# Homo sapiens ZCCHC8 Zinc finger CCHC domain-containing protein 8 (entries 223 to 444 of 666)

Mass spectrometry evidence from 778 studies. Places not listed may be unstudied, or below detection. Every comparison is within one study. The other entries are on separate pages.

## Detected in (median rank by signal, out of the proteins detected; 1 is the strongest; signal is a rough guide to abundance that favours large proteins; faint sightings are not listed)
  DKFZ-BT66 cells	#2400 of 5700 (1 study)
  lung microvascular endothelial cells	#2200 of 4600 (1 study)
  thymus	#1800 of 3100 (1 study)
  peripheral blood leukemia cells	#2400 of 5600 (3 studies, 1700 to 2800)
  ACH-3P cells	#1600 of 2600 (1 study)
  NCI-H292 cells	#2500 of 6000 (1 study)
  UT-7 cells	#2400 of 5900 (1 study)
  DAOY cells	#2500 of 5900 (2 studies, 2400 to 2500)
  SW48 cells	#1900 of 3400 (1 study)
  Panc-1 cells	#2600 of 6600 (5 studies, 1500 to 3900)
  293T cells	#2300 of 5400 (2 studies, 1900 to 2800)
  IGROV1 cells	#2300 of 5200 (1 study)
  KG-1a cells	#2500 of 6000 (1 study)
  293T cells (Homo sapiens with Severe acute respiratory syndrome coronavirus 2)	#2800 of 7600 (1 study)
  iPSC-derived microglia	#2600 of 6700 (2 studies, 1900 to 3400)
  acute myeloid leukemia cells	#2100 of 4300 (1 study)
  urothelial cells	#2800 of 7500 (1 study)
  MOLM-13 cells	#2500 of 5800 (3 studies, 1300 to 3100)
  SH-SY5Y cells	#2800 of 7500 (11 studies, middle half 2500 to 3100)
  Ewing sarcoma xenograft tumors (Homo sapiens with Mus musculus)	#2400 of 5600 (1 study)
  H9 embryonic stem cells	#2200 of 4600 (1 study)
  SUM159PT cells	#2500 of 6000 (4 studies, 1500 to 2600)
  HT-29 cells	#2900 of 8300 (4 studies, 1900 to 3500)
  PEER cells	#1900 of 3400 (1 study)
  CCRF-CEM cells	#2000 of 3600 (1 study)
  A549 cells (Homo sapiens with Severe acute respiratory syndrome coronavirus 2)	#2500 of 6000 (2 studies, 1700 to 3300)
  PEO1 cells	#2600 of 6300 (1 study)
  451Lu cells	#2000 of 4000 (1 study)
  MCF-7 cells	#2600 of 6400 (19 studies, middle half 2100 to 3100)
  A549-hACE2 cells (Homo sapiens with Severe acute respiratory syndrome coronavirus 2)	#2700 of 6700 (1 study)
  monocyte-derived mature dendritic cells (Homo sapiens with Human alphaherpesvirus 2)	#2000 of 3900 (1 study)
  Huh7 cells (Homo sapiens with Severe acute respiratory syndrome coronavirus 2)	#2500 of 5900 (2 studies, 2300 to 2700)
  KG-1 cells	#2600 of 6000 (1 study)
  leukemic stem/progenitor cells	#2900 of 7800 (1 study)
  brainstem organoids	#1800 of 3000 (1 study)
  prostate tumor orthograft (Homo sapiens with Mus musculus)	#1800 of 3000 (1 study)
  fibroblasts	#2800 of 7300 (3 studies, 2400 to 3500)
  breast	#2600 of 5900 (1 study)
  bone marrow plasma cells	#2200 of 4400 (2 studies, 1300 to 3100)
  T24 cells	#2900 of 7700 (2 studies, 2700 to 3200)
  MRC-5 cells	#2000 of 3500 (1 study)
  blastocyst	#2500 of 5800 (1 study)
  OCI-AML3 cells	#2400 of 5200 (2 studies, 2300 to 2500)
  ACHN cells	#2000 of 3400 (1 study)
  A549-hACE2 cells	#2800 of 6700 (1 study)
  brain microvascular endothelial cells	#2400 of 4900 (3 studies, 1400 to 3400)
  PeTa cells	#2000 of 3700 (1 study)
  iPSC-derived endothelial cells	#2800 of 6700 (1 study)
  hESC-derived organoids	#2900 of 7200 (1 study)
  bone marrow mesenchymal stem cells	#2800 of 7100 (1 study)
  HGEK-16 gingival keratinocytes	#1900 of 3100 (1 study)
  A431/CCKBR cells	#2000 of 3500 (1 study)
  proximal tubular epithelial cells	#2700 of 6400 (1 study)
  BT-474 cells	#2600 of 5800 (4 studies, 2300 to 2800)
  AML cells	#2600 of 5800 (4 studies, 890 to 3000)
  HepAD38 cells	#2300 of 4400 (1 study)
  kidney tubulointerstitium	#2800 of 6800 (1 study)
  ALL-SIL cells	#2000 of 3300 (1 study)
  CD8+ CAR-T cells	#2700 of 6400 (1 study)
  92-1 cells	#1900 of 2900 (1 study)
  RPE1 cells	#2100 of 3800 (2 studies, 2000 to 2300)
  THP-1 cells (Homo sapiens with Semliki Forest virus)	#2400 of 4900 (1 study)
  dermal fibroblasts	#2600 of 5800 (4 studies, 940 to 5600)
  U937 cells	#2500 of 5400 (6 studies, 2000 to 2600)
  HEK293A cells	#2300 of 4400 (1 study)
  lung tumor	#2700 of 5800 (2 studies, 2000 to 3300)
  pancreatic cancer cell lines	#2100 of 3500 (1 study)
  ChiPS4 cells	#2200 of 3900 (1 study)
  H4 cells	#2500 of 5100 (1 study)
  glioma stem cells	#2900 of 7000 (3 studies, 2400 to 4700)
  KM12SM cells	#2900 of 6700 (1 study)
  HL-60 cells	#2600 of 5500 (4 studies, 1800 to 3300)
  NCI-H2030 cells	#2600 of 5600 (2 studies, 2400 to 2800)
  iPSC-derived macrophages	#3000 of 7200 (2 studies, 2800 to 3100)
  OCI-AML2 cells	#2500 of 5200 (2 studies, 2400 to 2700)
  Flp-In 293 cells	#3100 of 7700 (1 study)
  renal proximal tubular epithelial cells	#3100 of 7500 (1 study)
  SW620 cells	#2900 of 6800 (3 studies, 2100 to 3300)
  LPS141 cells	#2900 of 6600 (1 study)
  U1 cells (Homo sapiens with Human immunodeficiency virus 1)	#2800 of 6400 (1 study)
  SeAx cells	#2100 of 3500 (1 study)
  T cells	#2300 of 4100 (4 studies, 1600 to 2900)
  CD34+ bone marrow cells	#2300 of 4100 (1 study)
  T2 cells	#2400 of 4700 (1 study)
  HEK293 Flp-In cells	#3300 of 8400 (1 study)
  LOUCY cells	#2200 of 3600 (1 study)
  tumor	#2800 of 6200 (1 study)
  HGEK-16 gingival keratinocytes (Homo sapiens with Aggregatibacter aphrophilus)	#2100 of 3300 (1 study)
  NIH:OVCAR-3 cells	#2500 of 4900 (1 study)
  colorectal adenoma	#2600 of 5200 (2 studies, 2200 to 3000)
  HK-2 cells (Homo sapiens with Severe acute respiratory syndrome coronavirus 2)	#2400 of 4300 (1 study)
  renal proximal tubular epithelial cells (Homo sapiens with BK polyomavirus)	#3100 of 7500 (1 study)
  A549 cells (Homo sapiens with Influenza B virus)	#2600 of 5300 (1 study)
  GAMG cells	#3000 of 7000 (2 studies, 2800 to 3200)
  iPSC-derived neurons	#3100 of 7400 (4 studies, 1700 to 5300)
  lentoid bodies	#3400 of 8700 (1 study)
  KM12C cells	#3000 of 6800 (1 study)
  RD cells	#3200 of 7700 (2 studies, 3000 to 3400)
  MV4-11 cells	#3000 of 6700 (5 studies, 1100 to 4000)
  P12-ICHIKAWA cells	#2100 of 3300 (1 study)
  aortic endothelial cells	#3400 of 8600 (1 study)
  SKM-1 cells	#2800 of 6000 (1 study)
  U251 cells	#3000 of 6600 (2 studies, 2400 to 3600)
  induced hepatocytes	#2800 of 5900 (1 study)
  Caco-2 cells	#2600 of 5200 (5 studies, 1100 to 3200)
  HPAC cells	#2900 of 6100 (1 study)
  conventional CD4+ T cells	#2000 of 3000 (1 study)
  T47D cells	#2700 of 5600 (5 studies, 2200 to 3400)
  skin tumor	#3000 of 6500 (1 study)
  pericytes (Homo sapiens with Severe acute respiratory syndrome coronavirus 2)	#3000 of 6500 (1 study)
  UM-UC-3 cells	#2600 of 5200 (1 study)
  HUVEC	#3000 of 6500 (5 studies, 2500 to 3800)
  PL-21 cells	#2800 of 5700 (1 study)
  esophagus	#2900 of 6000 (1 study)
  iPSC-derived midbrain progenitor cells	#3000 of 6700 (1 study)
  iPSC-derived myoblasts	#2800 of 5700 (1 study)
  MEG-01 cells	#3200 of 7300 (2 studies, 3100 to 3300)
  hematopoietic stem cells	#2200 of 3500 (1 study)
  CD4+CCR6+ T cells	#2600 of 5000 (1 study)
  BLM cells	#3300 of 7700 (1 study)
  RPTEC/TERT1 cells	#2400 of 4000 (1 study)
  OV81.2 cells	#3200 of 7200 (1 study)
  monocyte-derived macrophages	#2800 of 5700 (4 studies, 2300 to 3100)
  HPB-ALL cells	#2100 of 3200 (1 study)
  Huh7 cells (Homo sapiens with MERS coronavirus)	#3100 of 6900 (1 study)
  VCaP cells	#3000 of 6300 (2 studies, 2500 to 3500)
  SK-N-SH cells (Homo sapiens with Severe acute respiratory syndrome coronavirus 2)	#2600 of 4600 (1 study)
  DU145 cells	#3000 of 6200 (2 studies, 2600 to 3300)
  brain endothelial cells	#3500 of 8500 (1 study)
  AMO-1 cells	#2700 of 5300 (1 study)
  ES-2 cells	#2600 of 4800 (1 study)
  pericytes (Homo sapiens with Human immunodeficiency virus 1 with Severe acute respiratory syndrome coronavirus 2)	#3100 of 6500 (1 study)
  ME-1 cells	#2900 of 5800 (1 study)
  SK-BR-3 cells	#2900 of 5700 (2 studies, 2700 to 3000)
  K029A cells	#3100 of 6600 (1 study)
  HSB-2 cells	#2200 of 3300 (1 study)
  LNCaP cells	#3100 of 6400 (4 studies, 2000 to 3800)
  PC-3 cells	#3300 of 7200 (6 studies, 2200 to 4800)
  JSQ-3 cells	#2200 of 3300 (1 study)
  DLD-1 cells	#2500 of 4200 (8 studies, middle half 2200 to 2600)
  ERα-CALUX cells	#2700 of 4700 (1 study)
  THP-1 macrophages	#2900 of 5600 (4 studies, 2000 to 3700)
  neurons	#2900 of 5800 (1 study)
  HGEK-16 gingival keratinocytes (Homo sapiens with Aggregatibacter actinomycetemcomitans)	#2200 of 3300 (1 study)
  MOLT-16 cells	#2300 of 3400 (1 study)
  SK-MEL-147 cells	#3500 of 8000 (1 study)
  granulosa cells	#3000 of 5700 (1 study)
  imBMEP-A cells	#2300 of 3500 (1 study)
  SK-N-SH cells	#2200 of 3300 (1 study)
  prostate cancer cells	#3600 of 8400 (2 studies, 3000 to 4100)
  PNT1A cells	#2800 of 5300 (1 study)
  transplanted colon organoids	#3200 of 6700 (1 study)
  BE(2)-C cells	#3400 of 7400 (1 study)
  A549-ACE2 cells (Homo sapiens with Severe acute respiratory syndrome-related coronavirus)	#3000 of 5700 (1 study)
  foreskin fibroblasts	#3400 of 7200 (1 study)
  C-28/I2 cells	#2400 of 3800 (1 study)
  SIG-M5 cells	#3000 of 5800 (1 study)
  trophoblast stem cells	#2900 of 5200 (2 studies, 1500 to 4200)
  brain organoids (Homo sapiens with Oropouche virus)	#2900 of 5200 (1 study)
  HGEK-16 gingival keratinocytes (Homo sapiens with Aggregatibacter aphrophilus with Aggregatibacter actinomycetemcomitans)	#2300 of 3300 (1 study)
  SW480 cells	#3300 of 6900 (7 studies, 1900 to 3900)
  keratinocytes	#2600 of 4300 (3 studies, 2600 to 3400)
  cholangiocytes	#3400 of 7500 (1 study)
  kidney tubular epithelial cells	#3800 of 9200 (1 study)
  double-positive cells	#3000 of 5800 (1 study)
  Ewing sarcoma cells	#3400 of 7300 (1 study)
  melanoma cells	#3500 of 7400 (1 study)
  OECM-1 cells	#3300 of 6700 (1 study)
  cancer-associated fibroblasts	#3300 of 6700 (2 studies, 2400 to 4100)
  BT-549 cells	#3400 of 7000 (3 studies, 2300 to 3800)
  U-87 MG cells	#3600 of 7900 (2 studies, 3200 to 3900)
  BT40 cells	#2700 of 4600 (1 study)
  dermal microvascular endothelial cells	#3300 of 6700 (2 studies, 2500 to 4100)
  cardiac organoids	#2800 of 5000 (2 studies, 1800 to 3900)
  HFF-1 cells (Homo sapiens with Human betaherpesvirus 5)	#2900 of 5100 (1 study)
  kidney endothelial cells	#3700 of 8500 (1 study)
  SK-MEL-239 cells	#2800 of 4700 (1 study)
  liver metastasis	#3400 of 7000 (1 study)
  T-REx-293 cells	#3400 of 7100 (2 studies, 3100 to 3700)
  jejunal enterocytes	#3200 of 6200 (1 study)
  HLE-B3 cells	#2800 of 4600 (1 study)
  glioblastoma cells	#3800 of 8700 (2 studies, 3700 to 3900)
  RCC4 cells	#3300 of 6300 (1 study)
  Merkel cell carcinoma xenograft tumor (Homo sapiens with Mus musculus)	#4300 of 11000 (1 study)
  lung	#4100 of 9800 (2 studies, 3900 to 4300)
  HSMM-C3 cells	#2600 of 4100 (1 study)
  lung endothelial cells	#3800 of 8500 (1 study)
  osteoblasts	#3500 of 7100 (1 study)
  urothelial tumoroids	#2600 of 3800 (1 study)
  induced neurons	#3700 of 7800 (2 studies, 2000 to 5400)
  bone marrow stromal stem cells	#2500 of 3700 (1 study)
  pancreatic tumor	#3800 of 8200 (2 studies, 3400 to 4200)
  colorectal tumor	#3800 of 8000 (2 studies, 3700 to 3900)
  colorectal cancer organoids	#3400 of 6300 (2 studies, 2600 to 4200)
  nasal epithelium ALI culture	#2800 of 4300 (1 study)
  Huh7 xenograft tumor (Homo sapiens with Mus musculus)	#2800 of 4400 (1 study)
  iPSC-derived astrocytes (Homo sapiens with JC polyomavirus)	#3700 of 7600 (1 study)
  liver	#3300 of 6100 (3 studies, 1300 to 3600)
  aortic smooth muscle cells	#3100 of 5300 (1 study)
  MCF10A cells	#3600 of 7200 (5 studies, 2600 to 4000)
  RKO cells	#3400 of 6500 (6 studies, 2300 to 4100)
  jejunal enteroids	#3500 of 6700 (1 study)
  N/TERT keratinocytes	#2900 of 4700 (1 study)
  astrocytes (Homo sapiens with Human immunodeficiency virus 1 with Severe acute respiratory syndrome coronavirus 2)	#3200 of 5600 (1 study)
  cardiac endothelial cells	#4000 of 8400 (1 study)
  OVSAHO cells	#3000 of 5000 (1 study)
  SET-2 cells	#3300 of 5900 (1 study)
  SK-N-BE(2)-C cells	#3000 of 4700 (1 study)
  nasal epithelium ALI culture (Homo sapiens with Severe acute respiratory syndrome coronavirus 2)	#2900 of 4300 (1 study)
  iPSC-derived cardiac cells	#3600 of 6800 (1 study)
  iPSC-derived cardiomyocyte differentiation culture	#2900 of 4400 (1 study)
  pericytes	#3500 of 6500 (1 study)
  HBEC3-KT cells	#3000 of 4600 (1 study)
  HPAF-II cells	#3100 of 4900 (1 study)
  MUTZ-3 cells	#2900 of 4200 (1 study)
  liver endothelial cells	#4100 of 8400 (1 study)
  SW1990 cells	#3700 of 7000 (1 study)
  Caco-2 cells (Homo sapiens with Severe acute respiratory syndrome coronavirus 2)	#3100 of 4900 (3 studies, 1600 to 3100)
  CaOV3 cells	#3200 of 5000 (1 study)
  bladder cancer cell lines	#3100 of 4900 (1 study)
  astrocytes (Homo sapiens with Severe acute respiratory syndrome coronavirus 2)	#3300 of 5600 (1 study)
  iPSC-derived astrocytes	#3700 of 6800 (2 studies, 3100 to 4300)